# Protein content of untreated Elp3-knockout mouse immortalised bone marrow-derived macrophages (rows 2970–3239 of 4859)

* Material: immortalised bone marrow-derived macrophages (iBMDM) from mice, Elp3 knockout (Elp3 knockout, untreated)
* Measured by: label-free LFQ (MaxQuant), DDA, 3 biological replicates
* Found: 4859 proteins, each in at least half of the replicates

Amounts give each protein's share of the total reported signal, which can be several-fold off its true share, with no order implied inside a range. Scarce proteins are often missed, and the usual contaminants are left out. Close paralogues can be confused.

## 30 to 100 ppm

| gene | name |
| --- | --- |
| Aacs | Acetoacetyl-CoA synthetase |
| Abcd1 | ATP-binding cassette sub-family D member 1 |
| Acsl3 | Fatty acid CoA ligase Acsl3 |
| Adcy7 | Adenylate cyclase type 7 |
| Add1 | Alpha-adducin |
| Ado | 2-aminoethanethiol dioxygenase |
| Agfg1 | Arf-GAP domain and FG repeat-containing protein 1 |
| Akt1 | RAC-alpha serine/threonine-protein kinase |
| Alkbh7 | Alpha-ketoglutarate-dependent dioxygenase alkB homolog 7, mitochondrial |
| Anapc5 | Anaphase-promoting complex subunit 5 |
| Ankh | Mineralization regulator ANKH |
| Ankrd28 | Serine/threonine-protein phosphatase 6 regulatory ankyrin repeat subunit A |
| Anln | Anillin |
| Ap1g1 | AP-1 complex subunit gamma-1 |
| Ap2m1 | AP-2 complex subunit mu |
| Ap3d1 | AP-3 complex subunit delta-1 |
| Apobec3 | DNA dC->dU-editing enzyme APOBEC-3 |
| Aptx | Aprataxin |
| Arap1 | Arf-GAP with Rho-GAP domain, ANK repeat and PH domain-containing protein 1 |
| Arfgef1 | Brefeldin A-inhibited guanine nucleotide-exchange protein 1 |
| Arfip2 | Arfaptin-2 |
| Arid1b | AT-rich interactive domain-containing protein 1B |
| Armc8 | Armadillo repeat-containing protein 8 |
| Armt1 | Damage-control phosphatase ARMT1 |
| Aspscr1 | Tether containing UBX domain for GLUT4 |
| Atg16l1 | Autophagy-related protein 16-1 |
| Atp5f1e | ATP synthase F(1) complex subunit epsilon, mitochondrial |
| Atp5mj | ATP synthase F(0) complex subunit j, mitochondrial |
| Bag1 | BAG family molecular chaperone regulator 1 |
| Bag5 | BAG family molecular chaperone regulator 5 |
| Bckdhb | 2-oxoisovalerate dehydrogenase subunit beta, mitochondrial |
| Blm | RecQ-like DNA helicase BLM |
| Btf3l4 | Transcription factor BTF3 homolog 4 |
| Bub1 | Mitotic checkpoint serine/threonine-protein kinase BUB1 |
| Camlg | Guided entry of tail-anchored proteins factor CAMLG |
| Card19 | Caspase recruitment domain-containing protein 19 |
| Carhsp1 | Calcium-regulated heat stable protein 1 |
| Ccdc97 | Coiled-coil domain-containing protein 97 |
| Ccnl1 | Cyclin-L1 |
| Cdc16 | Cell division cycle protein 16 homolog |
| Cdkn2aipnl | CDKN2AIP N-terminal-like protein |
| Cep43 | Centrosomal protein 43 |
| Cep55 | Centrosomal protein of 55 kDa |
| Chaf1a | Chromatin assembly factor 1 subunit A |
| Ciao3 | Cytosolic iron-sulfur assembly component 3 |
| Clasrp | CLK4-associating serine/arginine rich protein |
| Clpb | Mitochondrial disaggregase |
| Cnpy4 | Protein canopy homolog 4 |
| Cntrl | Centriolin |
| Colec12 | Collectin-12 |
| Commd2 | COMM domain-containing protein 2 |
| Commd5 | COMM domain-containing protein 5 |
| Cops5 | COP9 signalosome complex subunit 5 |
| Copz1 | Coatomer subunit zeta-1 |
| Cpd | Carboxypeptidase D |
| Ctr9 | RNA polymerase-associated protein CTR9 homolog |
| Dap | Death-associated protein 1 |
| Ddi2 | Protein DDI1 homolog 2 |
| Dennd4b | DENN domain-containing protein 4B |
| Dennd4c | DENN domain-containing protein 4C |
| Dhrs13 | Dehydrogenase/reductase SDR family member 13 |
| Diaph2 | Protein diaphanous homolog 2 |
| Diaph3 | Protein diaphanous homolog 3 |
| Dido1 | Death-inducer obliterator 1 |
| Dmxl1 | DmX-like protein 1 |
| Dock1 | Dedicator of cytokinesis protein 1 |
| Dock11 | Dedicator of cytokinesis protein 11 |
| Dock7 | Dedicator of cytokinesis protein 7 |
| Dpy19l1 | Protein C-mannosyl-transferase DPY19L1 |
| Dsn1 | Kinetochore-associated protein DSN1 homolog |
| Edil3 | EGF-like repeat and discoidin I-like domain-containing protein 3 |
| Eef1akmt4 | EEF1A lysine methyltransferase 4 |
| Eif2b1 | Translation initiation factor eIF2B subunit alpha |
| Eif2b2 | Translation initiation factor eIF2B subunit beta |
| Eif2d | Eukaryotic translation initiation factor 2D |
| Elp4 | Elongator complex protein 4 |
| Emc3 | ER membrane protein complex subunit 3 |
| Ercc1 | DNA excision repair protein ERCC-1 |
| Ero1b | ERO1-like protein beta |
| Esyt2 | Extended synaptotagmin-2 |
| Exoc4 | Exocyst complex component 4 |
| Exosc2 | Exosome complex component RRP4 |
| Fahd1 | Oxaloacetate tautomerase FAHD1, mitochondrial |
| Fastkd2 | FAST kinase domain-containing protein 2, mitochondrial |
| Fastkd5 | FAST kinase domain-containing protein 5, mitochondrial |
| Fcer1g | High affinity immunoglobulin epsilon receptor subunit gamma |
| Fkbp15 | FK506-binding protein 15 |
| Fuca1 | Tissue alpha-L-fucosidase |
| Gas7 | Growth arrest-specific protein 7 |
| Gatb | Glutamyl-tRNA(Gln) amidotransferase subunit B, mitochondrial |
| Git2 | ARF GTPase-activating protein GIT2 |
| Gnaq | Guanine nucleotide-binding protein G(q) subunit alpha |
| Gnptg | N-acetylglucosamine-1-phosphotransferase subunit gamma |
| Gpatch1 | G patch domain-containing protein 1 |
| Gpr107 | Protein GPR107 |
| Gpr84 | G-protein coupled receptor 84 |
| Gpx1 | Glutathione peroxidase 1 |
| Gtf2h2 | General transcription factor IIH subunit 2 |
| Gtf3a | Transcription factor IIIA |
| Gtpbp1 | GTP-binding protein 1 |
| Gzf1 | GDNF-inducible zinc finger protein 1 |
| H1-1 | Histone H1.1 |
| Hars2 | Histidine--tRNA ligase, mitochondrial |
| Heatr3 | HEAT repeat-containing protein 3 |
| Hm13 | Signal peptide peptidase |
| Hrob | Homologous recombination OB-fold protein |
| Hs1bp3 | HCLS1-binding protein 3 |
| Ifi35 | Interferon-induced 35 kDa protein homolog |
| Ikbkg | NF-kappa-B essential modulator |
| Ino80b | INO80 complex subunit B |
| Itgav | Integrin alpha-V |
| Kat8 | Histone acetyltransferase KAT8 |
| Khdc4 | KH homology domain-containing protein 4 |
| Kif22 | Kinesin-like protein KIF22 |
| Klf13 | Krueppel-like factor 13 |
| Lars2 | Probable leucine--tRNA ligase, mitochondrial |
| Lpcat1 | Lysophosphatidylcholine acyltransferase 1 |
| Lrch3 | DISP complex protein LRCH3 |
| Lsm4 | U6 snRNA-associated Sm-like protein LSm4 |
| Lss | Lanosterol synthase |
| Madd | MAP kinase-activating death domain protein |
| Maoa | Amine oxidase [flavin-containing] A |
| Map1lc3b/Map1lc3a | Microtubule-associated protein 1 light chain 3 beta |
| Map2 | Microtubule-associated protein 2 |
| Mbd2 | Methyl-CpG-binding domain protein 2 |
| Mbnl3 | Muscleblind-like protein 3 |
| Me1 | NADP-dependent malic enzyme |
| Med31 | Mediator of RNA polymerase II transcription subunit 31 |
| Med9 | Mediator of RNA polymerase II transcription subunit 9 |
| Melk | Maternal embryonic leucine zipper kinase |
| Mettl13 | eEF1A lysine and N-terminal methyltransferase |
| Mff | Mitochondrial fission factor |
| Mib1 | E3 ubiquitin-protein ligase MIB1 |
| Mkln1 | Muskelin |
| Mlh1 | DNA mismatch repair protein Mlh1 |
| Mmgt2 | Membrane magnesium transporter 2 |
| Mocs3 | Adenylyltransferase and sulfurtransferase MOCS3 |
| Mrpl11 | Large ribosomal subunit protein uL11m |
| Mrpl16 | Large ribosomal subunit protein uL16m |
| Mrpl19 | Large ribosomal subunit protein bL19m |
| Mrps23 | Small ribosomal subunit protein mS23 |
| Mrps26 | Small ribosomal subunit protein mS26 |
| Msh6 | DNA mismatch repair protein Msh6 |
| Mtcl2 | Microtubule cross-linking factor 2 |
| Myo9b | Unconventional myosin-IXb |
| Nae1 | NEDD8-activating enzyme E1 regulatory subunit |
| Nbeal2 | Neurobeachin-like protein 2 |
| Ncapg2 | Condensin-2 complex subunit G2 |
| Ndufa10 | NADH dehydrogenase [ubiquinone] 1 alpha subcomplex subunit 10, mitochondrial |
| Ndufa11 | NADH dehydrogenase [ubiquinone] 1 alpha subcomplex subunit 11 |
| Ndufaf5 | Arginine-hydroxylase NDUFAF5, mitochondrial |
| Necap2 | Adaptin ear-binding coat-associated protein 2 |
| Nek9 | Serine/threonine-protein kinase Nek9 |
| Nfic | Nuclear factor 1 C-type |
| Nfx1 | Transcriptional repressor NF-X1 |
| Nmd3 | 60S ribosomal export protein NMD3 |
| Nol10 | Nucleolar protein 10 |
| Nsmce1 | Non-structural maintenance of chromosomes element 1 homolog |
| Nt5c3a | Cytosolic 5'-nucleotidase 3A |
| Nub1 | NEDD8 ultimate buster 1 |
| Nudcd3 | NudC domain-containing protein 3 |
| Ormdl2 | ORM1-like protein 2 |
| Otud4 | OTU domain-containing protein 4 |
| Pacc1 | Proton-activated chloride channel |
| Pafah1b3 | Platelet-activating factor acetylhydrolase IB subunit alpha1 |
| Pcbd2 | Pterin-4-alpha-carbinolamine dehydratase 2 |
| Pcyt1a | Choline-phosphate cytidylyltransferase A |
| Pdap1 | 28 kDa heat- and acid-stable phosphoprotein |
| Pdhx | Pyruvate dehydrogenase protein X component, mitochondrial |
| Pdp1 | [Pyruvate dehydrogenase [acetyl-transferring]]-phosphatase 1, mitochondrial |
| Pdxdc1 | Pyridoxal-dependent decarboxylase domain-containing protein 1 |
| Pfdn1 | Prefoldin subunit 1 |
| Phip | PH-interacting protein |
| Pi4ka | Phosphatidylinositol 4-kinase alpha |
| Plaa | Phospholipase A-2-activating protein |
| Plxna1 | Plexin-A1 |
| Polr3e | DNA-directed RNA polymerase III subunit RPC5 |
| Polr3f | DNA-directed RNA polymerase III subunit RPC6 |
| Ppm1b | Protein phosphatase 1B |
| Ppox | Protoporphyrinogen oxidase |
| Ppp1r12a | Protein phosphatase 1 regulatory subunit 12A |
| Ppp1r21 | Protein phosphatase 1 regulatory subunit 21 |
| Ppp2r1b | Serine/threonine-protein phosphatase 2A 65 kDa regulatory subunit A beta isoform |
| Ppp3r1 | Calcineurin subunit B type 1 |
| Prag1 | Inactive tyrosine-protein kinase PRAG1 |
| Preb | Guanine nucleotide-exchange factor SEC12 |
| Prorp | Mitochondrial ribonuclease P catalytic subunit |
| Prp4k | Serine/threonine-protein kinase PRP4 homolog |
| Prpf38a | Pre-mRNA-splicing factor 38A |
| Prpf38b | Pre-mRNA-splicing factor 38B |
| Prpf39 | Pre-mRNA-processing factor 39 |
| Psd4 | PH and SEC7 domain-containing protein 4 |
| Psmd5 | 26S proteasome non-ATPase regulatory subunit 5 |
| Pstpip1 | Proline-serine-threonine phosphatase-interacting protein 1 |
| Pter | N-acetyltaurine hydrolase |
| Pym1 | Partner of Y14 and mago |
| Qsox2 | Sulfhydryl oxidase 2 |
| Rab18 | Ras-related protein Rab-18 |
| Rabgap1 | Rab GTPase-activating protein 1 |
| Racgap1 | Rac GTPase-activating protein 1 |
| Ralgapb | Ral GTPase-activating protein subunit beta |
| Raly | RNA-binding protein Raly |
| Rassf4 | Ras association domain-containing protein 4 |
| Rex1bd | Required for excision 1-B domain-containing protein |
| Rhbdf2 | Inactive rhomboid protein 2 |
| Rhof | Rho-related GTP-binding protein RhoF |
| Rint1 | RAD50-interacting protein 1 |
| Rnf10 | E3 ubiquitin-protein ligase RNF10 |
| Rnf126 | E3 ubiquitin-protein ligase RNF126 |
| Rps6ka5 | Ribosomal protein S6 kinase alpha-5 |
| Rragc | Ras-related GTP-binding protein C |
| Rufy1 | RUN and FYVE domain-containing protein 1 |
| Runx1 | Runt-related transcription factor 1 |
| S100a13 | Protein S100-A13 |
| Sars2 | Serine--tRNA ligase, mitochondrial |
| Scaf4 | SR-related and CTD-associated factor 4 |
| Scyl1 | N-terminal kinase-like protein |
| Sec16a | Protein transport protein Sec16A |
| Serinc3 | Serine incorporator 3 |
| Setd7 | Histone-lysine N-methyltransferase SETD7 |
| Sh3bp2 | SH3 domain-binding protein 2 |
| Ska3 | SKA complex subunit 3 |
| Slc38a1 | Sodium-coupled neutral amino acid symporter 1 |
| Slco4a1 | Solute carrier organic anion transporter family member 4A1 |
| Smarcad1 | SWI/SNF-related matrix-associated actin-dependent regulator of chromatin subfamily A containing DEAD/H box 1 |
| Smc6 | Structural maintenance of chromosomes protein 6 |
| Smyd2 | N-lysine methyltransferase SMYD2 |
| Spag7 | Sperm-associated antigen 7 |
| Spi1 | Transcription factor PU.1 |
| Spns1 | Protein spinster homolog 1 |
| Stard4 | StAR-related lipid transfer protein 4 |
| Stat3 | Signal transducer and activator of transcription 3 |
| Stim1 | Stromal interaction molecule 1 |
| Stoml2 | Stomatin-like protein 2, mitochondrial |
| Tbc1d22a | TBC1 domain family member 22A |
| Tbcc | Tubulin-specific chaperone C |
| Tbce | Tubulin-specific chaperone E |
| Tbk1 | Serine/threonine-protein kinase TBK1 |
| Tbl1xr1 | F-box-like/WD repeat-containing protein TBL1XR1 |
| Tex30 | Testis-expressed protein 30 |
| Tgfbi | Transforming growth factor-beta-induced protein ig-h3 |
| Themis2 | Protein THEMIS2 |
| Timm10b | Mitochondrial import inner membrane translocase subunit Tim10 B |
| Tlr9 | Toll-like receptor 9 |
| Tm9sf4 | Transmembrane 9 superfamily member 4 |
| Tnks | Poly [ADP-ribose] polymerase tankyrase-1 |
| Tom1 | Target of Myb1 membrane trafficking protein |
| Top3a | DNA topoisomerase 3-alpha |
| Trmt1 | tRNA (guanine(26)-N(2))-dimethyltransferase |
| Tsen34 | tRNA-splicing endonuclease subunit Sen34 |
| Tubgcp2 | Gamma-tubulin complex component 2 |
| Ubn2 | Ubinuclein-2 |
| Use1 | Vesicle transport protein USE1 |
| Vps11 | Vacuolar protein sorting-associated protein 11 homolog |
| Vps41 | Vacuolar protein sorting-associated protein 41 homolog |
| Vps50 | Syndetin |
| Vsir | V-type immunoglobulin domain-containing suppressor of T-cell activation |
| Wasf2 | Actin-binding protein WASF2 |
| Washc2 | WASH complex subunit 2 |
| Wbp4 | WW domain-binding protein 4 |
| Wdr6 | tRNA (34-2'-O)-methyltransferase regulator WDR6 |
| Wdr89 | WD repeat-containing protein 89 |
| Xpot | Exportin-T |
| Ykt6 | Synaptobrevin homolog YKT6 |
| Zc3hc1 | Zinc finger C3HC-type protein 1 |
| Zfand2b | AN1-type zinc finger protein 2B |
| Zfpl1 | Zinc finger protein-like 1 |
| Zfr | Zinc finger RNA-binding protein |
| Znf800 | Zinc finger protein 800 |
| Zscan26 | Zinc finger and SCAN domain-containing protein 26 |